== Eif2b4, Translation initiation factor eIF2B subunit delta in Mus musculus ==

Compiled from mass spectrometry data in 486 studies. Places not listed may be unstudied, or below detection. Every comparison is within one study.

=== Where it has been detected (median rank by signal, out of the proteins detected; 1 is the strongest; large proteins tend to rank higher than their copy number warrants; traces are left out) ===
- pancreas  rank 960 of 7000 (3 studies, 710 to 1300)
- late 2-cell embryo  rank 850 of 5200 (2 studies, 720 to 970)
- MII oocytes  rank 990 of 5200 (2 studies, 860 to 1100)
- activated CD4+ T cells  rank 940 of 4600 (2 studies, 920 to 970)
- late 1-cell embryo  rank 1000 of 5200 (2 studies, 850 to 1200)
- spermatocytes  rank 1200 of 7000 (1 study)
- cancer-associated fibroblasts  rank 1100 of 5500 (1 study)
- LM3 cells  rank 1100 of 5800 (1 study)
- ML-1 cells  rank 1300 of 7000 (1 study)
- paw skin  rank 1300 of 6900 (2 studies, 1200 to 1400)
- Paneth cells (Mus musculus with Salmonella enterica)  rank 1100 of 4600 (1 study)
- Paneth cells  rank 1100 of 4600 (1 study)
- embryo  rank 1200 of 5400 (2 studies, 1100 to 1300)
- Neuro-2a cells  rank 1200 of 5200 (4 studies, 630 to 1800)
- gastruloids  rank 1200 of 5000 (1 study)
- 8-cell embryo  rank 1000 of 3900 (2 studies, 620 to 1400)
- CD8+ T cells  rank 1400 of 6500 (14 studies, middle half 1200 to 1800)
- blood progenitor cells  rank 1600 of 8300 (1 study)
- CGR8 cells  rank 1300 of 6000 (1 study)
- mini-oocytes  rank 1400 of 6000 (1 study)
- NSC-34 cells  rank 1400 of 6300 (1 study)
- N9 microglia  rank 1400 of 6300 (1 study)
- cytotoxic T cells  rank 1500 of 6600 (5 studies, 1200 to 2200)
- E0771 cells  rank 1400 of 6000 (1 study)
- head  rank 1400 of 5800 (1 study)
- immortalized macrophages  rank 1300 of 4900 (1 study)
- pancreatic cancer organoids  rank 1400 of 5100 (1 study)
- MEF cells  rank 1400 of 5100 (1 study)
- activated B cells  rank 1700 of 7800 (2 studies, 1500 to 1900)
- spermatogonia  rank 1500 of 5900 (2 studies, 1400 to 1600)
- lung adenocarcinoma cells  rank 1500 of 5500 (1 study)
- γδT17 cells  rank 1600 of 6100 (1 study)
- induced regulatory T cells  rank 1300 of 3800 (1 study)
- leukemia stem cells  rank 1600 of 6100 (2 studies, 920 to 2300)
- pancreatic islets  rank 1800 of 7200 (4 studies, 1200 to 2400)
- cortex  rank 1700 of 6700 (1 study)
- dorsal root ganglion  rank 1900 of 7900 (3 studies, 1600 to 2600)
- C2C12 cells  rank 1700 of 6100 (2 studies, 1600 to 1800)
- cortical neurons (Mus musculus with West Nile virus)  rank 1500 of 4800 (1 study)
- IMG microglial cells  rank 1900 of 7700 (2 studies)
- AML12 cells  rank 1600 of 5800 (2 studies, 1500 to 1800)
- forebrain excitatory neurons  rank 1500 of 4700 (1 study)
- Pfa1 cells  rank 1400 of 4100 (1 study)
- naive CD8+ T cells  rank 1500 of 4700 (2 studies, 1400 to 1600)
- thymus  rank 1900 of 7800 (3 studies, 1800 to 3100)
- BV-2 cells  rank 1700 of 6100 (4 studies, 1400 to 2100)
- primary hepatocytes  rank 1600 of 4900 (2 studies, 1300 to 1800)
- lymph node T cells  rank 1900 of 7000 (1 study)
- embryonic stem cells  rank 1600 of 5000 (25 studies, middle half 1300 to 1900)
- posterior presomitic mesoderm  rank 1900 of 7400 (1 study)
- Ba/F3 cells  rank 1600 of 4900 (3 studies, 1400 to 1900)
- immortalized bone marrow-derived macrophages  rank 1600 of 5100 (3 studies, 1500 to 1800)
- hepatoma cells  rank 2100 of 8600 (1 study)
- anterior presomitic mesoderm  rank 2000 of 7500 (1 study)
- neuroblastoma tumor  rank 2100 of 8200 (2 studies, 1400 to 2800)
- RAW264.7 cells  rank 1700 of 5300 (3 studies, 1600 to 1900)
- adipose tissue  rank 1900 of 6500 (1 study)
- testis  rank 1900 of 6600 (6 studies, 1400 to 3400)
- distal colon  rank 1800 of 6000 (1 study)
- CD4+ T cells  rank 2000 of 7100 (7 studies, 1500 to 2900)
- oocytes  rank 1400 of 3600 (5 studies, 1100 to 1700)
- somites  rank 2100 of 7500 (1 study)
- BMA3.1A7 cells  rank 1800 of 5500 (1 study)
- ileum  rank 1900 of 6100 (1 study)
- fibroblasts  rank 1900 of 6400 (2 studies, 1700 to 2200)
- proximal colon  rank 1900 of 5900 (1 study)
- Th2 cells  rank 2100 of 7200 (2 studies, 1000 to 3100)
- intestinal organoids  rank 1800 of 5300 (2 studies)
- blood myeloid cells  rank 1900 of 6000 (1 study)
- embryonic fibroblasts  rank 2000 of 6400 (19 studies, middle half 1600 to 2500)
- neural stem cells  rank 2000 of 6500 (2 studies, 1300 to 2700)
- round spermatids  rank 2000 of 6100 (2 studies, 1800 to 2100)
- small cell lung cancer cells  rank 1900 of 5700 (1 study)
- pluripotent stem cells  rank 2100 of 7000 (1 study)
- embryonic cerebral cortex  rank 2000 of 6200 (2 studies, 1500 to 2500)
- T-cell blasts  rank 1700 of 4100 (1 study)
- hippocampal neurons  rank 2200 of 7300 (2 studies, 2200 to 2300)
- pre-B cells  rank 1500 of 3100 (1 study)
- activated splenocytes  rank 1900 of 5000 (1 study)
- CLU177 cells  rank 1700 of 4100 (1 study)
- cortical neurons  rank 2000 of 5800 (6 studies, 1300 to 2400)
- blastocyst  rank 1800 of 4400 (3 studies, 500 to 2600)
- KPK cells  rank 1600 of 3700 (1 study)
- embryo head  rank 2300 of 7400 (1 study)
- abscess interface (Mus musculus with Staphylococcus aureus)  rank 1300 of 2200 (1 study)
- naive CD4+ T cells  rank 1700 of 3800 (3 studies, 1500 to 2100)
- iKras PDAC cells  rank 2000 of 5100 (1 study)
- podocytes  rank 2400 of 7400 (1 study)
- reticulocytes  rank 1300 of 2000 (1 study)
- spinal cord macrophages  rank 2700 of 8400 (1 study)
- cardiac outflow tract  rank 2300 of 6200 (1 study)
- RAW264.7 cells (Mus musculus with Streptococcus suis)  rank 1600 of 2800 (1 study)
- NIH-3T3 cells  rank 2100 of 4900 (7 studies, 1300 to 2700)
- KP-1 cells  rank 1800 of 3600 (1 study)
- cortical astrocytes  rank 2400 of 6500 (1 study)
- muscle stem cells  rank 2500 of 6900 (1 study)
- glomerulus  rank 2600 of 7200 (2 studies, 1400 to 3700)
- liver  rank 2200 of 5300 (67 studies, middle half 1900 to 2400)
- muscle  rank 1800 of 3500 (2 studies, 1300 to 2300)
- osteoclasts  rank 1800 of 3400 (1 study)
- TtT/GF cells  rank 1400 of 2000 (1 study)
- brain endothelial cells  rank 2400 of 6400 (2 studies, 1200 to 3700)
- spleen  rank 2600 of 7000 (10 studies, middle half 2300 to 2900)
- preCFU-E bone marrow progenitors  rank 2000 of 4400 (1 study)
- T cells  rank 2500 of 6800 (2 studies, 1900 to 3200)
- bEnd.3 cells  rank 2200 of 5300 (2 studies, 2100 to 2400)
- GT1-7 cells  rank 1900 of 3700 (1 study)
- small intestine  rank 2600 of 6900 (1 study)
- tenocytes  rank 2400 of 6200 (1 study)
- cultured microglia  rank 2600 of 7000 (1 study)
- lens  rank 1700 of 3100 (2 studies, 1300 to 2100)
- NCU10K cells  rank 1900 of 3600 (1 study)
- B16 cells  rank 2300 of 5600 (1 study)
- ovary  rank 2600 of 6900 (2 studies, 1600 to 3600)
- bone marrow pro/pre-B cells  rank 2000 of 4200 (1 study)
- diaphragm  rank 2500 of 6100 (1 study)
- activated T cells  rank 1500 of 2300 (1 study)
- tail tendon  rank 1500 of 2300 (1 study)
- neocortex  rank 2300 of 5100 (1 study)
- colon  rank 2400 of 5700 (6 studies, 2100 to 3900)
- MPC3 cells  rank 1600 of 2500 (1 study)
- nucleus pulposus  rank 2100 of 4300 (1 study)
- retinal progenitor cells  rank 2200 of 4700 (1 study)
- Pfa1 embryonic fibroblasts  rank 1700 of 2800 (1 study)
- midbrain  rank 2300 of 5100 (1 study)
- gonadal white adipocytes  rank 2900 of 7600 (1 study)
- corpus callosum  rank 2400 of 5100 (2 studies, 2200 to 2600)
- lineage-negative bone marrow cells  rank 2100 of 4000 (1 study)
- preosteoclasts  rank 2500 of 5600 (1 study)
- skeletal muscle  rank 2300 of 4600 (5 studies, 1500 to 3700)
- kidney medullary cells  rank 2200 of 4200 (1 study)
- bone marrow  rank 2900 of 7600 (2 studies, 2200 to 3600)
- B cells  rank 2800 of 6800 (2 studies, 2400 to 3100)
- bone marrow monocytes  rank 2200 of 4100 (1 study)
- full-grown oocytes  rank 2100 of 3800 (2 studies, 1900 to 2300)
- glomeruli  rank 3300 of 9700 (1 study)
- lymph node fibroblastic reticular cells  rank 1800 of 2800 (1 study)
- C2C12 myotubes  rank 2100 of 3800 (3 studies, 1500 to 4300)
- heart left ventricle  rank 2400 of 5000 (3 studies, 1800 to 2700)
- MutuDC cells  rank 2700 of 6400 (1 study)
- J774A.1 cells  rank 2600 of 5900 (1 study)
- bone marrow-derived macrophages  rank 2700 of 6300 (6 studies, 2200 to 4000)
- bone marrow-derived dendritic cells  rank 1900 of 3200 (1 study)
- lung tumor  rank 2400 of 5000 (2 studies)
- hepatocytes  rank 2500 of 5300 (4 studies, 1300 to 4100)
- brown adipose tissue  rank 2700 of 6000 (5 studies, 840 to 4100)
- saliva  rank 1800 of 2700 (1 study)
- intestine  rank 3000 of 7600 (3 studies, 1900 to 4700)
- Th17 cells  rank 2300 of 4600 (2 studies, 1100 to 3600)
- soleus muscle  rank 2400 of 4900 (4 studies, 1800 to 2700)
- mast cells  rank 2800 of 6600 (1 study)
- muscle satellite cells  rank 1800 of 2700 (1 study)
- right ventricle  rank 2400 of 4900 (2 studies, 2400 to 2500)
- prefrontal cortex  rank 2800 of 6200 (3 studies, 2600 to 3500)
- Hoxb8 progenitor cells  rank 2400 of 4800 (1 study)
- colon (Mus musculus with Citrobacter rodentium)  rank 2400 of 4700 (1 study)
- primary neurons  rank 3400 of 9200 (1 study)
- peritoneal macrophages  rank 2900 of 6800 (1 study)
- frontal cortex  rank 2300 of 4200 (1 study)
- marginal zone B cells  rank 2500 of 4900 (1 study)
- alveolar type 2 cells  rank 2200 of 3700 (1 study)
- splenic marginal zone B cells  rank 2500 of 4900 (1 study)
- spinal cord neural stem cells  rank 2600 of 5400 (1 study)
- lung fibroblasts  rank 3000 of 7100 (1 study)
- brain  rank 2700 of 6000 (26 studies, middle half 2300 to 3400)
- thalamus  rank 3300 of 8800 (1 study)
- primary myoblasts  rank 2500 of 5000 (2 studies, 2200 to 2800)
- stomach  rank 3100 of 7700 (3 studies, 2900 to 3500)
- Hepa 1-6 cells  rank 2800 of 6100 (2 studies, 2700 to 2900)
- B16-F10 cells  rank 3100 of 7400 (1 study)
- left ventricle  rank 2500 of 4900 (3 studies, 2300 to 3100)
- thoracic aorta  rank 3200 of 7900 (1 study)
- LLC cells  rank 2700 of 5500 (1 study)
- mIMCD-3 cells  rank 2600 of 5100 (2 studies, 1600 to 3500)
- lung neutrophils  rank 2300 of 4200 (1 study)
- heart  rank 2600 of 4900 (11 studies, middle half 2300 to 3200)
- gastrocnemius muscle  rank 2500 of 4700 (2 studies, 2400 to 2500)
- reprogrammed hepatocytes  rank 2300 of 3800 (1 study)
- hippocampus  rank 2700 of 5300 (19 studies, middle half 2000 to 2900)
- cerebral cortex  rank 3000 of 6700 (8 studies, middle half 1800 to 3600)
- subcutaneous white adipose tissue  rank 3100 of 6900 (2 studies, 2700 to 3500)
- neural retina  rank 2900 of 6200 (2 studies, 2500 to 3400)
- retina  rank 2600 of 4800 (7 studies, 1700 to 3400)
- left atrium  rank 2700 of 5300 (2 studies, 2700 to 2800)
- kidney  rank 3000 of 6200 (12 studies, middle half 2800 to 3200)
- tibialis anterior muscle  rank 2100 of 3000 (1 study)
- preMegE bone marrow progenitors  rank 2500 of 4200 (1 study)
- spleen B cells  rank 2900 of 5900 (2 studies, 2800 to 3100)
- right atrium  rank 2800 of 5500 (2 studies, 2800 to 2900)
- calvarial osteoblasts  rank 2700 of 4800 (1 study)
- natural killer cells  rank 2600 of 4600 (1 study)
- bone marrow neutrophils  rank 2500 of 4100 (2 studies, 2200 to 2800)
- microglia  rank 3000 of 6000 (5 studies, 1200 to 3300)
- lung  rank 3100 of 6500 (12 studies, middle half 2400 to 4000)
- pericytes  rank 2800 of 5000 (1 study)
- AML cells  rank 3000 of 5600 (1 study)
- hypothalamus  rank 3400 of 7100 (2 studies, 2700 to 4000)
- fetal liver HSPCs  rank 2400 of 3800 (1 study)
- bone marrow inflammatory monocytes  rank 3200 of 6700 (1 study)
- Hoxb8-derived macrophages  rank 2600 of 4300 (1 study)
- pancreatic epithelial cells  rank 3000 of 5400 (1 study)
- peritoneal exudate cells  rank 2800 of 4700 (1 study)
- liver endothelial cells  rank 2600 of 4100 (1 study)
- sciatic nerve  rank 3400 of 7000 (3 studies, 2800 to 3500)
- spinal cord stem cell cultures  rank 2900 of 4900 (1 study)
- pancreatic cancer cells  rank 3500 of 7100 (1 study)
- MH22a cells  rank 3300 of 6300 (1 study)
- kidney glomerulus  rank 4000 of 8800 (1 study)
- epididymal white adipose tissue  rank 3300 of 6200 (3 studies, 2900 to 3900)
- liver sinusoidal endothelial cells  rank 3400 of 6500 (1 study)
- MIN6 cells  rank 3300 of 5600 (2 studies, 1700 to 4800)
- intestinal epithelial cells  rank 3700 of 7300 (1 study)
- cortical cultures  rank 2900 of 4200 (1 study)
- brainstem  rank 3100 of 5000 (2 studies, 2100 to 4100)
- cecum  rank 2900 of 4200 (1 study)
- nucleus accumbens  rank 3200 of 5400 (1 study)
- small intestine epithelium  rank 3100 of 4900 (1 study)
- hematopoietic progenitor cells  rank 3600 of 6600 (1 study)
- large intestine  rank 3900 of 7300 (1 study)
- dentate gyrus  rank 3200 of 4700 (1 study)
- colon epithelial cells  rank 3900 of 6800 (3 studies, 1200 to 4000)
- cerebellum  rank 3700 of 6000 (5 studies, 1900 to 4500)
- kidney tubules  rank 3800 of 6100 (2 studies, 3800 to 3900)
- gonadal adipose tissue  rank 3900 of 6400 (1 study)
- pelvis  rank 3900 of 6100 (1 study)
- striatum  rank 3800 of 5700 (5 studies, 2500 to 5000)
- splenic red pulp macrophages  rank 4100 of 6400 (1 study)
- forebrain  rank 5000 of 7600 (1 study)
- subcutaneous adipose tissue  rank 5400 of 8700 (1 study)
- visceral adipose tissue  rank 5600 of 8700 (1 study)

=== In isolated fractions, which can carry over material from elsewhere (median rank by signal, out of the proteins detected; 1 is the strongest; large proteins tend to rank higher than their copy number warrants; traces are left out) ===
- small intestinal epithelial cells, cytosol  rank 1000 of 4900 (1 study)
- mesothelial cells, cytosol  rank 950 of 4200 (1 study)
- bone marrow, cytoplasm  rank 1300 of 7300 (1 study)
- embryonic stem cells, cytosol  rank 980 of 3300 (1 study)
- bone marrow, membranes  rank 1900 of 8900 (1 study)
- C2C12 cells, cytoplasm  rank 1700 of 6900 (1 study)
- cerebral cortex, cytosol  rank 2100 of 8200 (1 study)
- hippocampus, cytosol  rank 2100 of 7800 (1 study)
- liver, cytoplasm  rank 2000 of 6600 (1 study)

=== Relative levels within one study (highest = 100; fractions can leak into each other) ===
- BV-2 cells 100, cultured microglia 67, microglia 47
- bone marrow 100, liver 89, stomach 77, spleen 76, down to small intestine 26
- paw skin 100, dorsal root ganglion 39, dorsal spinal cord 26, sciatic nerve 22
- fractions of neural stem cells: cytosol 100, whole 56, nucleus 14
- fractions of 4T1 cells: large extracellular vesicles 100, small extracellular vesicles 66, 2800 g pellet 65, blebbisomes 51, down to motile vesicles 10

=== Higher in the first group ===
- LPS + IL-4 stimulation vs naive [primary B cells from mouse lymph nodes, activated in culture]: 2.3x (n=3)
- activated vs naive [primary B cells from mouse lymph nodes]: 2.1x (n=3)
- LPS and IL-4 (24 h) vs naive [CD19+ B cells sorted from lymph nodes of adult C57BL/6 mice]: 1.9x (n=3)
- TLR9 ligand added vs none, in wild-type B cells stimulated with anti-IgM and anti-CD40 [splenic CD23+ B cells from mice, purified and stimulated in vitro]: 1.4x (n=4)
- TLR9 ligand added vs none, in Rock1 knockout B cells stimulated with anti-IgM and anti-CD40 [splenic CD23+ B cells from mice, purified and stimulated in vitro]: 1.4x (n=4)
- anti-CD40 (40 h) vs naive [B cells purified from lymph nodes of adult C57BL/6 mice]: 1.5x (n=3)
- anti-CD40 + IL-4 (40 h) vs naive [B cells purified from lymph nodes of adult C57BL/6 mice]: 2.3x (n=3)
- anti-IgM (40 h) vs naive [B cells purified from lymph nodes of adult C57BL/6 mice]: 2.6x (n=3)
- anti-IgM + anti-CD40 (40 h) vs naive [B cells purified from lymph nodes of adult C57BL/6 mice]: 2.7x (n=3); this study has 2 more such comparisons
- blastocyst vs full-grown oocyte [blastocysts from C57BL/6J female x PWK/PhJ male mice, cultured in vitro from 8-cell embryos vs full-grown oocytes of C57BL/6J female mice]: 1.7x (n=2)
- CD3/CD28 stimulation for 48 h vs not stimulated, Foxk1 knockout [CD8+ T cells from wild-type mice]: 1.8x (n=4)
- day 3 vs day 0 of reprogramming, wild-type [mouse embryonic fibroblasts and early iPSC colonies during reprogramming with Yamanaka factors]: 1.8x (n=3)
- day 3 vs day 0 of reprogramming, CYLD-deficient [mouse embryonic fibroblasts and early iPSC colonies during reprogramming with Yamanaka factors]: 1.8x (n=3)
- muscle-specific Taz knockout vs wild type, both on high-fat diet with fish oil [gastrocnemius muscle of adult male mice]: 1.5x (n=4)
- COX10 knockout vs wild type [gastrocnemius muscle of adult male mice]: 1.7x (n=3)
- medium from Atg7 knockout adipocytes vs medium from wild type adipocytes, both on high-fat diet [medium conditioned for 24 h by gonadal white adipose tissue adipocytes from high-fat-diet-fed mice]: 1.9x (n=4)
- postnatal day 30 vs postnatal day 1, wild type [whole lenses of postnatal day 30 C57BL/6J mice vs whole lenses of postnatal day 1 C57BL/6J mice]: 1.7x (n=3)
- lanifibranor (30 mg/kg, 21 days) vs vehicle [liver of female Lal-/- (lysosomal acid lipase-deficient) mice]: 1.6x (n=4)
- hepatocyte-specific Atg7 knockout vs control [cytoplasmic fraction of livers from 3-month-old C57BL/6 mice]: 1.6x
- 4F mini-oocytes (day 21) vs in vivo fully grown oocytes [oocyte-like cells (mini-oocytes) induced in culture from mouse embryonic stem cells vs fully grown oocytes collected from ovaries of mice]: 2.2x (n=3)
- 24 h activation with anti-CD3/CD28 vs resting, young mice [naive CD4+ T cells purified from spleens of mice]: 3x (n=3)
- E17 vs E15.5 [polysome fraction from neocortex of CD-1 mice]: 2x (n=3)
- valinomycin with oleic acid vs valinomycin alone [mouse NIH-3T3 fibroblasts]: 1.5x (n=3)
- cold (5 °C) vs thermoneutral (30 °C), 3 weeks [subcutaneous white adipose tissue of male C57BL/6J mice]: 1.7x (n=5)
- exercise training vs sedentary [triceps muscle of mice]: 3.7x (n=5)

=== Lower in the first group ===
- Myc knockout vs control [splenic follicular B cells from mice, sorted and activated in culture with anti-IgM and IL-4 for 24 h]: 1.7x (n=3)
- PD184352 (2 uM) vs no inhibitor, both GP33-stimulated for 24 h [CD8 T cells sorted from lymph nodes of P14 TCR-transgenic mice after in vitro peptide stimulation]: 1.6x (n=3)
- CYLD-deficient vs wild-type, day 3 of reprogramming [mouse embryonic fibroblasts and early iPSC colonies during reprogramming with Yamanaka factors]: 2x (n=3)
- CYLD-deficient vs wild-type, day 4 of reprogramming [mouse embryonic fibroblasts and early iPSC colonies during reprogramming with Yamanaka factors]: 1.9x (n=3)
- AAV wild-type Rbm20 vs PBS, in wild-type mice [hearts of mice]: 1.3x (n=4)
- high-fat diet-induced obesity vs chow-fed control [inguinal white adipose tissue of adult male C57BL/6J mice]: 3.1x (n=5)
- postnatal day 15 vs day 10 [oocytes isolated from mouse ovaries]: 1.6x (n=6)

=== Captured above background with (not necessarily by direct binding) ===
- FLAG-Eif4a2 isoform 1 pull-down vs empty FLAG vector [anti-FLAG pull-downs from Eif4a2-knockout mouse embryonic stem cells]: quantified only in Eif4a2 iso1 (n=3)
- FLAG-Eif4a2 PTC pull-down vs empty FLAG vector [anti-FLAG pull-downs from Eif4a2-knockout mouse embryonic stem cells]: quantified only in Eif4a2 PTC (n=3)
- poly(A:U) vs poly(U) [nucleic acid affinity pull-downs from lysates of mouse RAW 264.7 macrophages]: quantified only in poly(A:U) (n=4)

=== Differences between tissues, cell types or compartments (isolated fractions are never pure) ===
- MoVes vs small EVs [extracellular vesicles from mouse 4T1 breast cancer cells]: 5.8x lower (n=3)
- MoVes vs large EVs [extracellular vesicles from mouse 4T1 breast cancer cells]: 12x lower (n=3)
- brain capillary fraction vs whole brain lysate [Mus musculus]: 2.6x lower (n=4)
- kidney vs liver, ZT4 [Mus musculus nuclear extract]: 1.7x lower (n=3)
- kidney vs liver, ZT7 [Mus musculus nuclear extract]: 1.8x lower (n=3)
- liver vs brain [Mus musculus]: 1.6x higher (n=2)
- lung vs liver, ZT7 [Mus musculus nuclear extract]: 2.5x lower (n=3)
- lung vs liver, ZT10 [Mus musculus nuclear extract]: 2.4x lower (n=3)
- nucleus vs whole cell input [mouse neural stem cells]: 3.8x lower (n=4)
- nucleus vs cytosol [mouse neural stem cells]: 7x lower (n=4)
- outer nuclear layer vs photoreceptor segments, in control mice [Mus musculus]: 2.8x lower (n=6)
- TIS vs parental cell lysate [Mus musculus T-cell blasts]: 3.9x lower (n=3)
- exosomes vs parental cell lysate [Mus musculus T-cell blasts]: 4.2x lower (n=3)
- TIS vs parental cell lysate [Mus musculus T-cell blasts]: 9.1x lower (n=3)
- exosomes vs parental cell lysate [Mus musculus T-cell blasts]: 3.6x lower (n=3)

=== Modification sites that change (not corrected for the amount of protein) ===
- S21 phosphorylation (Q61749): TNF vs untreated, both unstimulated [mouse 3T3-L1 adipocytes differentiated in culture]: 1.6x lower (n=4)
- S21 phosphorylation (Q61749): enalapril and metoprolol vs saline, in sham-operated mice [left ventricle tissue of adult mice]: 2.1x higher (n=6)
- S21 phosphorylation (Q61749): 450 mOsm/l medium vs 350 mOsm/l control, both at 37 °C [quiescent primary lung fibroblasts from mice, grown to confluence in culture]: 1.5x lower (n=2)
- S21 phosphorylation (Q61749): day 3 vs day 1 after plating, Erk1 R84H [mouse NIH3T3 cell clones stably expressing human Erk1]: 3x lower (n=3)